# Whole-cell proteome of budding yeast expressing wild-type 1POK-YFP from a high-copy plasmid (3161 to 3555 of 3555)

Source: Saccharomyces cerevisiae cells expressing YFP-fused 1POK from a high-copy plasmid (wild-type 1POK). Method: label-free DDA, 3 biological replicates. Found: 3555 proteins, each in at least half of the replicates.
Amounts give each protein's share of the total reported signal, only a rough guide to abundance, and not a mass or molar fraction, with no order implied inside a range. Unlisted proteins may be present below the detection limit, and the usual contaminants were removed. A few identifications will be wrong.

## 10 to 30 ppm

| gene | description |
| --- | --- |
| AAC1 | ADP,ATP carrier protein 1 |
| ADH2 | Alcohol dehydrogenase 2 |
| AIM39 | Altered inheritance of mitochondria protein 39, mitochondrial |
| AME1 | Inner kinetochore subunit AME1 |
| ANB1 | Eukaryotic translation initiation factor 5A-2 |
| ATG1 | Serine/threonine-protein kinase ATG1 |
| ATG38 | PtdIns3K complex I subunit atg38 |
| ATP10 | Mitochondrial ATPase complex subunit ATP10 |
| ATP19 | ATP synthase subunit K, mitochondrial |
| AVT7 | Vacuolar amino acid transporter 7 |
| AXL2 | Axial budding pattern protein 2 |
| BBP1 | Spindle pole component BBP1 |
| BOL1 | BolA-like protein 1 |
| BOL3 | BolA-like protein 3 |
| BPH1 | Beige protein homolog 1 |
| BRR1 | Pre-mRNA-splicing factor BRR1 |
| CAC2 | Chromatin assembly factor 1 subunit B |
| CDC45 | Cell division control protein 45 |
| CEF1 | Pre-mRNA-splicing factor CEF1 |
| CHS6 | Chitin biosynthesis protein CHS6 |
| CIT2 | Citrate synthase, peroxisomal |
| COT1 | Vacuolar zinc transporter COT1 |
| COX12 | Cytochrome c oxidase subunit 12, mitochondrial |
| COX14 | Cytochrome c oxidase assembly protein COX14 |
| CRZ1 | Transcriptional regulator CRZ1 |
| CSC1 | Calcium permeable stress-gated cation channel 1 |
| CSM3 | Chromosome segregation in meiosis protein 3 |
| CTK3 | CTD kinase subunit gamma |
| CUE3 | RQC trigger complex subunit CUE3 |
| CWC23 | Pre-mRNA-splicing factor CWC23 |
| CYB5 | Cytochrome b5 |
| CYT2 | Holocytochrome-c1 synthase |
| DBR1 | Lariat debranching enzyme |
| DCG1 | Protein DCG1 |
| DCN1 | Defective in cullin neddylation protein 1 |
| DFG5 | Mannan endo-1,6-alpha-mannosidase DFG5 |
| DIP5 | Dicarboxylic amino acid permease |
| DPP1 | Diacylglycerol pyrophosphate phosphatase 1 |
| DRN1 | CWF19-like protein DRN1 |
| EAF6 | Chromatin modification-related protein EAF6 |
| ECM19 | Protein ECM19 |
| EFM3 | Protein-lysine N-methyltransferase EFM3 |
| ELO1 | Fatty acid elongase 1 |
| ELO2 | Fatty acid elongase 2 |
| ELO3 | Fatty acid elongase 3 |
| EMC3 | ER membrane protein complex subunit 3 |
| ENV7 | Serine/threonine-protein kinase ENV7 |
| ERP3 | Protein ERP3 |
| ERP5 | Protein ERP5 |
| ERP6 | Protein ERP6 |
| ERR1 | Enolase-related protein 1 |
| ESC2 | Protein ESC2 |
| FAR11 | Factor arrest protein 11 |
| FLC3 | Putative flavin carrier protein 3 |
| FMP25 | Protein FMP25, mitochondrial |
| FUN26 | Nucleoside transporter FUN26 |
| GAT1 | Transcriptional regulatory protein GAT1 |
| GDH3 | NADP-specific glutamate dehydrogenase 2 |
| GIP4 | GLC7-interacting protein 4 |
| GLG1 | Glycogenin-1 |
| GTF1 | Glutamyl-tRNA(Gln) amidotransferase subunit F, mitochondrial |
| GUF1 | Translation factor GUF1, mitochondrial |
| GYP6 | GTPase-activating protein GYP6 |
| HAP5 | Transcriptional activator HAP5 |
| HEM25 | Mitochondrial glycine transporter |
| HIP1 | Histidine permease |
| HIR3 | Histone transcription regulator 3 |
| HOS2 | Probable histone deacetylase HOS2 |
| HRD1 | ERAD-associated E3 ubiquitin-protein ligase HRD1 |
| HST1 | NAD-dependent protein deacetylase HST1 |
| IBD2 | Protein IBD2 |
| IDP3 | Isocitrate dehydrogenase [NADP] |
| IGD1 | Inhibitor of glycogen debranching 1 |
| ILM1 | Protein ILM1 |
| INA17 | Inner membrane assembly complex subunit 17 |
| INA22 | Inner membrane assembly complex subunit 22 |
| INO4 | Protein INO4 |
| IRC6 | Increased recombination centers protein 6 |
| ISM1 | Isoleucine--tRNA ligase, mitochondrial |
| JJJ1 | J protein JJJ1 |
| KEX2 | Kexin |
| KSH1 | Protein Kish |
| LAS21 | GPI ethanolamine phosphate transferase 2 |
| LIP2 | Octanoyltransferase, mitochondrial |
| LRO1 | Phospholipid:diacylglycerol acyltransferase |
| LSM8 | LSM2-LSM8 complex subunit LSM8 |
| LYP1 | Lysine-specific permease |
| MDJ2 | Mitochondrial DnaJ homolog 2 |
| MET31 | Transcriptional regulator MET31 |
| MET4 | Transcriptional activator of sulfur metabolism MET4 |
| MET8 | Siroheme biosynthesis protein MET8 |
| MHF1 | Inner kinetochore subunit MHF1 |
| MMM1 | Maintenance of mitochondrial morphology protein 1 |
| MNR2 | Manganese resistance protein MNR2 |
| MRH4 | ATP-dependent RNA helicase MRH4, mitochondrial |
| MRP49 | Large ribosomal subunit protein mL61 |
| MSN2 | Zinc finger protein MSN2 |
| MSS2 | Protein MSS2, mitochondrial |
| MTQ2 | eRF1 methyltransferase catalytic subunit MTQ2 |
| MTR2 | mRNA transport regulator MTR2 |
| NCS6 | Cytoplasmic tRNA 2-thiolation protein 1 |
| NHA1 | Na(+)/H(+) antiporter |
| NIT2 | Deaminated glutathione amidase |
| NSL1 | Kinetochore-associated protein NSL1 |
| OPY2 | Protein OPY2 |
| ORC4 | Origin recognition complex subunit 4 |
| ORM1 | Protein ORM1 |
| ORT1 | Mitochondrial ornithine transporter 1 |
| OXR1 | Oxidation resistance protein 1 |
| PDE1 | 3',5'-cyclic-nucleotide phosphodiesterase 1 |
| PDR1 | Transcription factor PDR1 |
| PDR15 | ATP-dependent permease PDR15 |
| PET494 | COX3 mRNA-specific translational activator PET494 |
| PEX3 | Peroxisomal biogenesis factor 3 |
| PHO3 | Constitutive acid phosphatase |
| PIN2 | [PSI+] induction protein 2 |
| PIR1 | Cell wall mannoprotein PIR1 |
| PLB2 | Lysophospholipase 2 |
| PLP1 | Phosducin-like protein 1 |
| PMA2 | Plasma membrane ATPase 2 |
| POM33 | Pore membrane protein of 33 kDa |
| POP8 | Ribonucleases P/MRP protein subunit POP8 |
| POR2 | Non-selective voltage-gated ion channel 2 |
| PRM9 | Pheromone-regulated membrane protein 9 |
| PRP45 | Pre-mRNA-processing protein 45 |
| PRP46 | Pre-mRNA-splicing factor PRP46 |
| PRP6 | Pre-mRNA-splicing factor 6 |
| PRR1 | Serine/threonine-protein kinase PRR1 |
| PSF3 | DNA replication complex GINS protein PSF3 |
| PUN1 | Protein PUN1 |
| RAD7 | DNA repair protein RAD7 |
| RAV2 | Regulator of V-ATPase in vacuolar membrane protein 2 |
| RDS3 | Pre-mRNA-splicing factor RDS3 |
| REX3 | RNA exonuclease 3 |
| RGA1 | Rho-type GTPase-activating protein 1 |
| RHO4 | GTP-binding protein RHO4 |
| RKM5 | Ribosomal lysine N-methyltransferase 5 |
| RMD1 | Sporulation protein RMD1 |
| RMR1 | Reduced meiotic recombination protein 1 |
| RNH203 | Ribonuclease H2 subunit C |
| RNY1 | Ribonuclease T2-like |
| ROD1 | Protein ROD1 |
| RPH1 | DNA damage-responsive transcriptional repressor RPH1 |
| RPL15B | Large ribosomal subunit protein eL15B |
| RSA1 | Ribosome assembly 1 protein |
| RTP1 | RNA polymerase II assembly factor RTP1 |
| RTS2 | Zinc finger protein RTS2 |
| SAD1 | Pre-mRNA-splicing factor SAD1 |
| SAM3 | S-adenosylmethionine permease SAM3 |
| SAS5 | Something about silencing protein 5 |
| SCT1 | Glycerol-3-phosphate O-acyltransferase 1 |
| SDH3 | Succinate dehydrogenase [ubiquinone] cytochrome b subunit, mitochondrial |
| SEC20 | Protein transport protein SEC20 |
| SFL1 | Flocculation suppression protein |
| SKO1 | CRE-binding bZIP protein SKO1 |
| SKS1 | Serine/threonine-protein kinase SKS1 |
| SMX2 | Small nuclear ribonucleoprotein G |
| SNU56 | 56 kDa U1 small nuclear ribonucleoprotein component |
| SPC105 | Outer kinetochore KNL1 complex subunit SPC105 |
| SPC29 | Spindle pole component 29 |
| SRL2 | Protein SRL2 |
| SRO7 | Lethal(2) giant larvae protein homolog SRO7 |
| SRX1 | Sulfiredoxin |
| SWT1 | Transcriptional protein SWT1 |
| TAZ1 | Tafazzin |
| TEL2 | Telomere length regulation protein TEL2 |
| THP1 | Nuclear mRNA export protein THP1 |
| TIM12 | Mitochondrial import inner membrane translocase subunit TIM12 |
| TOF2 | Topoisomerase 1-associated factor 2 |
| TOS7 | Uncharacterized membrane protein TOS7 |
| TRM12 | tRNA wybutosine-synthesizing protein 2 |
| TVP38 | Golgi apparatus membrane protein TVP38 |
| TY1A-DR3 | Transposon Ty1-DR3 Gag polyprotein |
| UBC5 | Ubiquitin-conjugating enzyme E2-16 kDa |
| URH1 | Uridine nucleosidase |
| XDJ1 | DnaJ protein homolog XDJ1 |
| YBL081W | Uncharacterized protein YBL081W |
| YBL086C | Uncharacterized protein YBL086C |
| YCK3 | Casein kinase I homolog 3 |
| YDR381C-A | Uncharacterized mitochondrial outer membrane protein YDR381C-A |
| YGL108C | Uncharacterized protein YGL108C |
| YGR122W | Uncharacterized protein YGR122W |
| YIH1 | Protein IMPACT homolog |
| YJL133C-A | Uncharacterized protein YJL133C-A |
| YJU2 | Splicing factor YJU2 |
| YLL032C | KH domain-containing protein YLL032C |
| YLR352W | F-box protein YLR352W |
| YML108W | Uncharacterized protein YML108W |
| YPK9 | Vacuolar cation-transporting ATPase YPK9 |
| YPR114W | Uncharacterized TLC domain-containing protein YPR114W |
| YSC84 | Protein YSC84 |
| YSF3 | RDS3 complex subunit 10 |

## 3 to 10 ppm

| gene name | description |
| --- | --- |
| ACS1 | Acetyl-coenzyme A synthetase 1 |
| ADK2 | GTP:AMP phosphotransferase, mitochondrial |
| AGX1 | Alanine--glyoxylate aminotransferase 1 |
| AHC2 | ADA histone acetyltransferase complex component 2 |
| AIM22 | Putative lipoate-protein ligase A |
| ALY1 | Arrestin-related trafficking adapter 6 |
| APS2 | AP-2 complex subunit sigma |
| ARG2 | Amino-acid acetyltransferase, mitochondrial |
| ARP1 | Centractin |
| ATG13 | Autophagy-related protein 13 |
| ATG40 | Autophagy-related protein 40 |
| AVT3 | Vacuolar amino acid transporter 3 |
| BDH2 | Probable diacetyl reductase [(R)-acetoin forming] 2 |
| BRL1 | Nucleus export protein BRL1 |
| BTN2 | Protein BTN2 |
| BUD31 | Pre-mRNA-splicing factor BUD31 |
| CCE1 | Cruciform cutting endonuclease 1, mitochondrial |
| CCW14 | Covalently-linked cell wall protein 14 |
| CDC26 | Anaphase-promoting complex subunit CDC26 |
| CDD1 | Cytidine deaminase |
| CGR1 | rRNA-processing protein CGR1 |
| CLF1 | Pre-mRNA-splicing factor CLF1 |
| CMC1 | COX assembly mitochondrial protein |
| CNL1 | Biogenesis of lysosome-related organelles complex 1 subunit CNL1 |
| COS9 | Protein COS9 |
| COX7 | Cytochrome c oxidase subunit 7, mitochondrial |
| CSN9 | COP9 signalosome complex subunit 9 |
| CTI6 | Histone deacetylase complex subunit CTI6 |
| CUP1-1 | Copper metallothionein 1-1 |
| CUS2 | Cold sensitive U2 snRNA suppressor 2 |
| CWC22 | Pre-mRNA-splicing factor CWC22 |
| CYC7 | Cytochrome c isoform 2 |
| DAD1 | DASH complex subunit DAD1 |
| DGK1 | CTP-dependent diacylglycerol kinase 1 |
| DIF1 | Damage-regulated import facilitator 1 |
| DIG2 | Down-regulator of invasive growth 2 |
| ENA1 | Sodium/potassium exporting P-type ATPase 1 |
| ENA2 | Sodium/potassium exporting P-type ATPase 2 |
| EPT1 | Choline/ethanolaminephosphotransferase 1 |
| ERG24 | Delta(14)-sterol reductase ERG24 |
| ESA1 | Histone acetyltransferase ESA1 |
| EXG2 | Glucan 1,3-beta-glucosidase 2 |
| FLC2 | Flavin carrier protein 2 |
| FPS1 | Glycerol uptake/efflux facilitator protein |
| FRK1 | Fatty acyl-CoA synthetase and RNA processing-associated kinase 1 |
| GRC3 | Polynucleotide 5'-hydroxyl-kinase GRC3 |
| GSC2 | 1,3-beta-glucan synthase component GSC2 |
| GUP1 | Membrane-bound O-acyltransferase GUP1 |
| GYP8 | GTPase-activating protein GYP8 |
| GZF3 | Protein GZF3 |
| HSK3 | DASH complex subunit HSK3 |
| HTB2 | Histone H2B.2 |
| HUA1 | Proline-rich protein HUA1 |
| HUA2 | Protein HUA2 |
| HXT5 | Probable glucose transporter HXT5 |
| HXT6 | High-affinity hexose transporter HXT6 |
| HXT7 | High-affinity hexose transporter HXT7 |
| IPI1 | Pre-rRNA-processing protein IPI1 |
| ISA2 | Iron-sulfur assembly protein 2 |
| ISU1 | Iron sulfur cluster assembly protein 1, mitochondrial |
| ISY1 | Pre-mRNA-splicing factor ISY1 |
| JJJ3 | Diphthamide biosynthesis protein 4 |
| JNM1 | Nuclear migration protein JNM1 |
| KRE28 | Outer kinetochore KNL1 complex subunit KRE28 |
| KTD1 | Protein-toxin resistance protein KTD1 |
| LCB3 | Dihydrosphingosine 1-phosphate phosphatase LCB3 |
| LOT5 | Protein LOT5 |
| LSM3 | LSM complex subunit LSM3 |
| MAK31 | N-alpha-acetyltransferase 38, NatC auxiliary subunit |
| MATALPHA1 | Mating-type protein ALPHA1 |
| MATALPHA2 | Mating-type protein ALPHA2 |
| MDM12 | Mitochondrial distribution and morphology protein 12 |
| MDM35 | Mitochondrial distribution and morphology protein 35 |
| MGA2 | Protein MGA2 |
| MGL2 | Monoacylglycerol lipase |
| MIX14 | Mitochondrial intermembrane space cysteine motif-containing protein MIX14 |
| MKK2 | MAP kinase kinase MKK2/SSP33 |
| MNT2 | Alpha-1,3-mannosyltransferase MNT2 |
| MPP6 | M-phase phosphoprotein 6 homolog |
| MPS1 | Serine/threonine-protein kinase MPS1 |
| MRPL22 | Large ribosomal subunit protein uL22m |
| MRPL32 | Large ribosomal subunit protein bL32m |
| MRPL39 | Large ribosomal subunit protein bL33m |
| MSS18 | Protein MSS18 |
| MTC3 | Maintenance of telomere capping protein 3, mitochondrial |
| MUP1 | High-affinity methionine permease |
| NIS1 | Protein NIS1 |
| NSE1 | Non-structural maintenance of chromosomes element 1 |
| NUR1 | Nuclear rim protein 1 |
| OCA5 | Oxidant-induced cell-cycle arrest protein 5 |
| PCL8 | PHO85 cyclin-8 |
| PDR10 | ATP-dependent permease PDR10 |
| PET18 | Protein PET18 |
| PEX22 | Peroxisome assembly protein 22 |
| PFA4 | Palmitoyltransferase PFA4 |
| PGA1 | GPI mannosyltransferase 2 subunit PGA1 |
| PHM8 | Phosphate metabolism protein 8 |
| PHR1 | Deoxyribodipyrimidine photo-lyase, mitochondrial |
| PHS1 | Very-long-chain (3R)-3-hydroxyacyl-CoA dehydratase PHS1 |
| PKH1 | Serine/threonine-protein kinase PKH1 |
| PMT3 | Dolichyl-phosphate-mannose--protein mannosyltransferase 3 |
| POP3 | Ribonucleases P/MRP protein subunit POP3 |
| PPG1 | Serine/threonine-protein phosphatase PP2A-like PPG1 |
| PRM5 | Pheromone-regulated membrane protein 5 |
| PSH1 | RING finger protein PSH1 |
| QCR6 | Cytochrome b-c1 complex subunit 6, mitochondrial |
| QCR8 | Cytochrome b-c1 complex subunit 8, mitochondrial |
| QDR2 | Quinidine resistance protein 2 |
| RAX1 | Bud site selection protein RAX1 |
| RAX2 | Bud site selection protein RAX2 |
| RCR2 | Protein RCR2 |
| RME1 | Zinc finger protein RME1 |
| RNH1 | Ribonuclease H |
| RNR3 | Ribonucleoside-diphosphate reductase large chain 2 |
| RPL13A | Large ribosomal subunit protein eL13A |
| RPS0A | Small ribosomal subunit protein uS2A |
| RPS0B | Small ribosomal subunit protein uS2B |
| RRT14 | Regulator of rDNA transcription protein 14 |
| SAY1 | Steryl acetyl hydrolase 1 |
| SBH2 | Protein transport protein SBH2 |
| SCM4 | Protein SCM4 |
| SED1 | Cell wall protein SED1 |
| SEM1 | 26S proteasome complex subunit SEM1 |
| SFP1 | Transcription factor SFP1 |
| SHG1 | COMPASS component SHG1 |
| SHR3 | Secretory component protein SHR3 |
| SIC1 | Protein SIC1 |
| SIM1 | Probable secreted beta-glucosidase SIM1 |
| SIP2 | SNF1 protein kinase subunit beta-2 |
| SKN1 | Beta-glucan synthesis-associated protein SKN1 |
| SLO1 | SCOCO-like protein 1 |
| SNA3 | Protein SNA3 |
| SND1 | SRP-independent targeting protein 1 |
| SNF11 | Transcription regulatory protein SNF11 |
| SNM1 | Ribonuclease MRP protein subunit SNM1 |
| SNP1 | U1 small nuclear ribonucleoprotein 70 kDa homolog |
| SNZ3 | Probable pyridoxal 5'-phosphate synthase subunit SNZ3 |
| SSF2 | Ribosome biogenesis protein SSF2 |
| SSK1 | Osmolarity two-component system protein SSK1 |
| STB1 | Protein STB1 |
| STR3 | Cystathionine beta-lyase |
| SUN4 | Probable secreted beta-glucosidase SUN4 |
| SWC7 | SWR1-complex protein 7 |
| SWI5 | Transcriptional factor SWI5 |
| TDA5 | Uncharacterized oxidoreductase TDA5 |
| TFB4 | General transcription and DNA repair factor IIH subunit TFB4 |
| TFB5 | General transcription and DNA repair factor IIH subunit TFB5 |
| THI3 | Thiamine metabolism regulatory protein THI3 |
| TMN2 | Transmembrane 9 superfamily member 2 |
| TPO2 | Polyamine transporter 2 |
| TY1A-DR2 | Transposon Ty1-DR2 Gag polyprotein |
| TY1A-MR1 | Transposon Ty1-MR1 Gag polyprotein |
| TY1A-OL | Transposon Ty1-OL Gag polyprotein |
| TY1B-JR2 | Transposon Ty1-JR2 Gag-Pol polyprotein |
| TY1B-LR3 | Transposon Ty1-LR3 Gag-Pol polyprotein |
| TY2A-C | Transposon Ty2-C Gag polyprotein |
| UBP8 | Ubiquitin carboxyl-terminal hydrolase 8 |
| UBX3 | UBX domain-containing protein 3 |
| UIP3 | ULP1-interacting protein 3 |
| UPS1 | Protein UPS1, mitochondrial |
| VID28 | GID complex subunit 5 |
| VPS20 | Vacuolar protein sorting-associated protein 20 |
| YAH1 | Adrenodoxin homolog, mitochondrial |
| YAP1801 | Clathrin coat assembly protein AP180A |
| YBR062C | Uncharacterized RING finger protein YBR062C |
| YBR071W | Uncharacterized protein YBR071W |
| YBR126W-A | Uncharacterized protein YBR126W-A |
| YCL042W | Putative uncharacterized protein YCL042W |
| YDL157C | Uncharacterized protein YDL157C, mitochondrial |
| YJL218W | Putative acetyltransferase YJL218W |
| YJR149W | Putative nitronate monooxygenase |
| YKL023C-A | Uncharacterized protein YKL023C-A |
| YKL075C | Uncharacterized protein YKL075C |
| YKR078W | Uncharacterized protein YKR078W |
| YKR104W | Putative uncharacterized protein YKR104W |
| YLR460C | Uncharacterized protein YLR460C |
| YMR160W | Uncharacterized protein YMR160W |
| YNL058C | Vacuolar membrane protein YNL058C |
| YNR040W | Uncharacterized protein YNR040W |
| YOS1 | Protein transport protein YOS1 |
| YPL108W | Uncharacterized protein YPL108W |
| YPQ1 | Vacuolar lysine transporter YPQ1 |
| YPS1 | Aspartic proteinase 3 |

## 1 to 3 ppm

| symbol | description |
| --- | --- |
| CCW12 | Covalently-linked cell wall protein 12 |
| FAR7 | Factor arrest protein 7 |
| FLC1 | Flavin carrier protein 1 |
| HTB1 | Histone H2B.1 |
| LAC1 | Ceramide synthase LAC1 |
| MLS1 | Malate synthase 1 |
| MRP10 | Small ribosomal subunit protein mS37 |
| NBL1 | N-terminal-borealin-like protein |
| RCR1 | Protein RCR1 |
| SDH6 | Succinate dehydrogenase assembly factor 1, mitochondrial |
| SNF8 | Vacuolar-sorting protein SNF8 |
| SPO24 | Sporulation protein 24 |
| SPS100 | Sporulation-specific wall maturation protein |
| TMA10 | Translation machinery-associated protein 10 |
| YIP4 | Protein YIP4 |
| YNL046W | Uncharacterized endoplasmic reticulum membrane protein YNL046W |
| YPS7 | Aspartic proteinase yapsin-7 |
| YRF1-3 | Y' element ATP-dependent helicase protein 1 copy 3 |

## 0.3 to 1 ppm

| gene name | name |
| --- | --- |
| TEC1 | Ty transcription activator TEC1 |
| YOR097C | Uncharacterized protein YOR097C |